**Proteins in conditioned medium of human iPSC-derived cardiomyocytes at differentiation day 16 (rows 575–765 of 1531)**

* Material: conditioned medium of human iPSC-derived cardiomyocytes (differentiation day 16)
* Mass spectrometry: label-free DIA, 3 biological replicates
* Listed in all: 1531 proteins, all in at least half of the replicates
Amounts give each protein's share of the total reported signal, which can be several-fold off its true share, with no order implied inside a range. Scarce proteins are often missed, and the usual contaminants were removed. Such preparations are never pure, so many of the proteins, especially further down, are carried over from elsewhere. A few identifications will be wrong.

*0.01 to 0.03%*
Lactosylceramide 4-alpha-galactosyltransferase (A4GALT): usual location: Golgi; Alpha-actinin-1 (ACTN1): usual location: cytoplasm and cytoskeleton; Alpha-actinin-4 (ACTN4): usual location: nucleus and cytoplasm; Disintegrin and metalloproteinase domain-containing protein 10 (ADAM10): usual location: cell membrane and Golgi; A disintegrin and metalloproteinase with thrombospondin motifs 8 (ADAMTS8): usual location: secreted and extracellular space; ADAMTS-like protein 2 (ADAMTSL2): usual location: secreted; Aldo-keto reductase family 1 member B1 (AKR1B1): usual location: cytoplasm; Fructose-bisphosphate aldolase C (ALDOC); Annexin A2 (ANXA2): usual location: secreted and extracellular space; Annexin A3 (ANXA3); Annexin A5 (ANXA5); Apoptosis inhibitor 5 (API5): usual location: nucleus and cytoplasm; Amyloid beta precursor like protein 1 (APLP1): usual location: cell membrane and cytoplasm; Sodium/potassium-transporting ATPase subunit beta-1 (ATP1B1): usual location: cell membrane and apical cell membrane; Bone morphogenetic protein 7 (BMP7): usual location: secreted; C1GALT1-specific chaperone 1 (C1GALT1C1): usual location: membrane; Calcyclin-binding protein (CACYBP): usual location: nucleus and cytoplasm; Caprin-1 (CAPRIN1): usual location: cytoplasm and cytoplasmic ribonucleoprotein granule.
Caspase-3 (CASP3): usual location: cytoplasm; Cystathionine beta-synthase (CBS): usual location: cytoplasm and nucleus; Chromobox protein homolog 1 (CBX1): usual location: nucleus; Chromobox protein homolog 3 (CBX3): usual location: nucleus; Chromobox protein homolog 5 (CBX5): usual location: nucleus and chromosome; T-complex protein 1 subunit zeta (CCT6A): usual location: cytoplasm; CD59 glycoprotein (CD59): usual location: cell membrane and secreted; Cell division control protein 42 homolog (CDC42): usual location: cell membrane and cytoplasm; Cartilage intermediate layer protein 1 (CILP): usual location: secreted and extracellular space; Chloride intracellular channel protein 4 (CLIC4): usual location: cytoplasm and cytoskeleton; Calsyntenin-2 (CLSTN2): usual location: postsynaptic cell membrane and endoplasmic reticulum; COP9 signalosome complex subunit 4 (COPS4): usual location: cytoplasm and nucleus; Atrial natriuretic peptide-converting enzyme (CORIN): usual location: cell membrane and secreted; Carboxypeptidase N subunit 2 (CPN2): usual location: secreted; Carboxypeptidase Q (CPQ): usual location: endoplasmic reticulum and Golgi; Corticotropin-releasing factor-binding protein (CRHBP): usual location: secreted; Cysteine-rich secretory protein 3 (CRISP3): usual location: secreted; Macrophage colony-stimulating factor 1 (CSF1): usual location: cell membrane and secreted.
Protocadherin-16 (DCHS1): usual location: cell membrane; Dynactin subunit 2 (DCTN2): usual location: cytoplasm and cytoskeleton; Spliceosome RNA helicase DDX39B (DDX39B): usual location: nucleus and cytoplasm; Desmin (DES): usual location: cytoplasm and myofibril; Dihydrolipoyl dehydrogenase, mitochondrial (DLD): usual location: mitochondrion and nucleus; Desmoplakin (DSP): usual location: cell junction and desmosome; Eukaryotic translation initiation factor 3 subunit F (EIF3F): usual location: cytoplasm; Eukaryotic translation initiation factor 3 subunit K (EIF3K): usual location: nucleus and cytoplasm; Eukaryotic translation initiation factor 6 (EIF6): usual location: cytoplasm and nucleus; Autotaxin (ENPP2): usual location: secreted; Ephrin type-A receptor 4 (EPHA4): usual location: cell membrane and cell projection; Endothelial cell-specific molecule 1 (ESM1): usual location: secreted; RNA-binding protein EWS (EWSR1): usual location: nucleus and cytoplasm; Coagulation factor XIII B chain (F13B): usual location: secreted; Coagulation factor VII (F7): usual location: secreted; Protocadherin Fat 1 (FAT1): usual location: cell membrane and nucleus; Fumarate hydratase, mitochondrial (FH): usual location: mitochondrion and cytoplasm; Four and a half LIM domains protein 1 (FHL1): usual location: cytoplasm and nucleus.
Filamin-B (FLNB): usual location: cytoplasm and cell cortex; Leucine-rich repeat transmembrane protein FLRT2 (FLRT2): usual location: cell membrane and endoplasmic reticulum; Gamma-aminobutyric acid receptor-associated protein-like 2 (GABARAPL2): usual location: cytoplasmic vesicle and autophagosome; Polypeptide N-acetylgalactosaminyltransferase 2 (GALNT2): usual location: Golgi and secreted; Growth/differentiation factor 11 (GDF11): usual location: secreted; Golgi integral membrane protein 4 (GOLIM4): usual location: Golgi and endosome membrane; Progranulin (GRN): usual location: secreted and lysosome; Glutathione synthetase (GSS); Histone H2B type 1-J (H2BC11/H2BC17/H2BC3/…): usual location: nucleus and chromosome; Beta-hexosaminidase subunit beta (HEXB): usual location: lysosome and cytoplasmic vesicle; High mobility group protein HMGI-C (HMGA2): usual location: nucleus; High mobility group nucleosome-binding domain-containing protein 5 (HMGN5): usual location: nucleus; Heat shock 70 kDa protein 13 (HSPA13): usual location: microsome and endoplasmic reticulum; Heat shock protein beta-3 (HSPB3): usual location: cytoplasm and nucleus; Interleukin enhancer-binding factor 2 (ILF2): usual location: nucleus and nucleolus; Protein jagged-1 (JAG1): usual location: membrane and cell membrane; Laminin subunit alpha-1 (LAMA1): usual location: secreted and extracellular space; Laminin subunit alpha-5 (LAMA5): usual location: secreted and extracellular space.
Plastin-2 (LCP1): usual location: cytoplasm and cytoskeleton; LIM domain-binding protein 3 (LDB3): usual location: cytoplasm and perinuclear region; L-lactate dehydrogenase A chain (LDHA): usual location: cytoplasm; Left-right determination factor 1 (LEFTY1): usual location: secreted; Legumain (LGMN): usual location: lysosome; Leucine-rich repeat and immunoglobulin-like domain-containing nogo receptor-interacting protein 1 (LINGO1): usual location: cell membrane; Lamin-B2 (LMNB2): usual location: nucleus; Prolow-density lipoprotein receptor-related protein 1 (LRP1): usual location: cell membrane and membrane; Leucine-rich repeat-containing protein 59 (LRRC59): usual location: microsome membrane and endoplasmic reticulum; Protein LZIC (LZIC); Mannosyl-oligosaccharide 1,2-alpha-mannosidase IA (MAN1A1): usual location: Golgi; Beta-mannosidase (MANBA): usual location: lysosome; Myoglobin (MB): usual location: cytoplasm and sarcoplasm; Transport and Golgi organization protein 1 homolog (MIA3): usual location: endoplasmic reticulum; Matrix metalloproteinase-14 (MMP14): usual location: cell membrane and melanosome; Myosin-10 (MYH10): usual location: cell projection and lamellipodium; Asparagine--tRNA ligase, cytoplasmic (NARS1): usual location: cytoplasm; Protein NDNF (NDNF): usual location: secreted.
Olfactomedin-like protein 2A (OLFML2A): usual location: secreted; Ornithine transcarbamylase, mitochondrial (OTC): usual location: mitochondrion; Protein kinase C and casein kinase substrate in neurons protein 2 (PACSIN2): usual location: cytoplasm and cytoskeleton; Platelet-activating factor acetylhydrolase IB subunit alpha2 (PAFAH1B2): usual location: cytoplasm; Bifunctional phosphoribosylaminoimidazole carboxylase/phosphoribosylaminoimidazole succinocarboxamide synthetase (PAICS); Protein-L-isoaspartate(D-aspartate) O-methyltransferase (PCMT1): usual location: cytoplasm and cytosol; Proliferating cell nuclear antigen (PCNA): usual location: nucleus; PEST proteolytic signal-containing nuclear protein (PCNP): usual location: nucleus; Prefoldin subunit 4 (PFDN4): usual location: nucleus and cytoplasm; Prefoldin subunit 6 (PFDN6); Peptidyl-prolyl cis-trans isomerase NIMA-interacting 4 (PIN4): usual location: nucleus and nucleolus; PITH domain-containing protein 1 (PITHD1): usual location: cytoplasm; Multifunctional procollagen lysine hydroxylase and glycosyltransferase LH3 (PLOD3): usual location: rough endoplasmic reticulum and endoplasmic reticulum; Purine nucleoside phosphorylase (PNP): usual location: cytoplasm; Serine/threonine-protein phosphatase 2A catalytic subunit beta isoform (PPP2CB/PPP2CA): usual location: cytoplasm and nucleus; Serine/threonine-protein phosphatase 2A 65 kDa regulatory subunit A alpha isoform (PPP2R1A): usual location: cytoplasm and nucleus; cAMP-dependent protein kinase type I-alpha regulatory subunit (PRKAR1A): usual location: cell membrane; Protogenin (PRTG): usual location: membrane.
26S proteasome non-ATPase regulatory subunit 14 (PSMD14); Phosphoserine phosphatase (PSPH): usual location: cytoplasm and cytosol; Ras-related protein Rab-10 (RAB10): usual location: cytoplasmic vesicle membrane and Golgi; Ras-related protein Rab-4A (RAB4A): usual location: membrane and cytoplasm; Ras-related protein Rab-5C (RAB5C): usual location: cell membrane and early endosome membrane; UV excision repair protein RAD23 homolog A (RAD23A): usual location: nucleus; RNA-binding motif protein, X chromosome (RBMX/RBMXL1): usual location: nucleus; Transforming protein RhoA (RHOA): usual location: cell membrane and cytoplasm; Ribonuclease T2 (RNASET2): usual location: secreted and lysosome; Roundabout homolog 2 (ROBO2): usual location: membrane; Small ribosomal subunit protein uS11 (RPS14): usual location: cytoplasm and nucleus; Small ribosomal subunit protein uS3 (RPS3): usual location: cytoplasm and nucleus; RuvB-like 1 (RUVBL1): usual location: nucleus and nucleoplasm; Secernin-1 (SCRN1): usual location: cytoplasm; Signal peptide, CUB and EGF-like domain-containing protein 3 (SCUBE3): usual location: secreted and cell surface; Syntenin-1 (SDCBP): usual location: cell junction and focal adhesion; Selenide, water dikinase 1 (SEPHS1): usual location: cell membrane and nucleus; Septin-7 (SEPTIN7): usual location: cytoplasm and chromosome.
Protein Z-dependent protease inhibitor (SERPINA10): usual location: secreted; Serpin B9 (SERPINB9): usual location: cytoplasm; Serpin H1 (SERPINH1): usual location: endoplasmic reticulum; Seizure 6-like protein 2 (SEZ6L2): usual location: cell membrane and endoplasmic reticulum; Small glutamine-rich tetratricopeptide repeat-containing protein alpha (SGTA): usual location: cytoplasm and nucleus; Sialate O-acetylesterase (SIAE): usual location: lysosome and cytoplasm; Nucleotide exchange factor SIL1 (SIL1): usual location: endoplasmic reticulum; Small nuclear ribonucleoprotein Sm D1 (SNRPD1): usual location: cytoplasm and cytosol; Small nuclear ribonucleoprotein Sm D2 (SNRPD2): usual location: cytoplasm and cytosol; Spondin-2 (SPON2): usual location: secreted and extracellular space; Lupus La protein (SSB): usual location: nucleus; CMP-N-acetylneuraminate-beta-galactosamide-alpha-2,3-sialyltransferase 1 (ST3GAL1): usual location: Golgi and secreted; Type 2 lactosamine alpha-2,3-sialyltransferase (ST3GAL6): usual location: Golgi; Beta-galactoside alpha-2,6-sialyltransferase 1 (ST6GAL1): usual location: Golgi and secreted; Beta-galactoside alpha-2,6-sialyltransferase 2 (ST6GAL2): usual location: Golgi; Serine-threonine kinase receptor-associated protein (STRAP): usual location: cytoplasm and nucleus; Sushi, von Willebrand factor type A, EGF and pentraxin domain-containing protein 1 (SVEP1): usual location: secreted and nucleus; Thy-1 membrane glycoprotein (THY1): usual location: cell membrane.
Troponin I, slow skeletal muscle (TNNI1); Quinone oxidoreductase PIG3 (TP53I3); Tripartite motif-containing protein 55 (TRIM55): usual location: nucleus and cytoplasm; Translin-associated protein X (TSNAX): usual location: cytoplasm and perinuclear region; Tubulin beta-2B chain (TUBB2B): usual location: cytoplasm and cytoskeleton; Thioredoxin domain-containing protein 5 (TXNDC5): usual location: endoplasmic reticulum; Ubiquitin-conjugating enzyme E2 D3 (UBE2D3/UBE2D2): usual location: cell membrane and endosome membrane; Ubiquitin-conjugating enzyme E2 L3 (UBE2L3): usual location: nucleus and cytoplasm; Ubiquitin-conjugating enzyme E2 R2 (UBE2R2); Ubiquitin domain-containing protein UBFD1 (UBFD1); Ubiquitin carboxyl-terminal hydrolase isozyme L3 (UCHL3): usual location: cytoplasm; Synaptic vesicle membrane protein VAT-1 homolog (VAT1): usual location: cytoplasm and mitochondrion; Very low-density lipoprotein receptor (VLDLR): usual location: cell membrane and membrane; Visinin-like protein 1 (VSNL1); V-set and transmembrane domain-containing protein 2-like protein (VSTM2L); Xin actin-binding repeat-containing protein 1 (XIRP1): usual location: cell junction and adherens junction.

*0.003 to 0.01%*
Angio-associated migratory cell protein (AAMP): usual location: cell membrane and cytoplasm; Acetyl-CoA acetyltransferase, cytosolic (ACAT2): usual location: cytoplasm and cytosol; Actin-related protein 2/3 complex subunit 5-like protein (ARPC5L): usual location: cytoplasm and cytoskeleton; ATP synthase F(1) complex subunit beta, mitochondrial (ATP5F1B): usual location: mitochondrion; Myc box-dependent-interacting protein 1 (BIN1): usual location: nucleus and cytoplasm; Carbonic anhydrase 2 (CA2): usual location: cytoplasm and cell membrane; T-complex protein 1 subunit beta (CCT2): usual location: cytoplasm; T-complex protein 1 subunit epsilon (CCT5): usual location: cytoplasm and cytoskeleton; CD109 antigen (CD109): usual location: cell membrane; Calponin-3 (CNN3); Coatomer subunit gamma-1 (COPG1): usual location: cytoplasm and Golgi; Desmocollin-2 (DSC2): usual location: cell membrane and cell junction; D-aminoacyl-tRNA deacylase 1 (DTD1): usual location: nucleus and cytoplasm; Dynein light chain 1, cytoplasmic (DYNLL1/DYNLL2): usual location: cytoplasm and cytoskeleton; Gamma-enolase (ENO2): usual location: cytoplasm and cell membrane; F-box only protein 2 (FBXO2): usual location: cytoplasm and microsome membrane; Glycine--tRNA ligase (GARS1): usual location: cytoplasm and cell projection; Isocitrate dehydrogenase [NADP] cytoplasmic (IDH1): usual location: cytoplasm and cytosol; Immunoglobulin superfamily member 1 (IGSF1): usual location: membrane and secreted; Meprin A subunit alpha (MEP1A): usual location: membrane; Multiple inositol polyphosphate phosphatase 1 (MINPP1): usual location: endoplasmic reticulum and secreted; Myosin-binding protein C, cardiac-type (MYBPC3); Alpha-soluble NSF attachment protein (NAPA): usual location: cell membrane; Obg-like ATPase 1 (OLA1): usual location: cytoplasm and nucleus.
Protein PBDC1 (PBDC1); Protocadherin gamma-B6 (PCDHGB6): usual location: cell membrane; D-3-phosphoglycerate dehydrogenase (PHGDH); Prothymosin alpha (PTMA): usual location: nucleus; Large ribosomal subunit protein eL30 (RPL30): usual location: cytoplasm; Large ribosomal subunit protein eL8 (RPL7A): usual location: cytoplasm; RuvB-like 2 (RUVBL2): usual location: nucleus and nucleoplasm.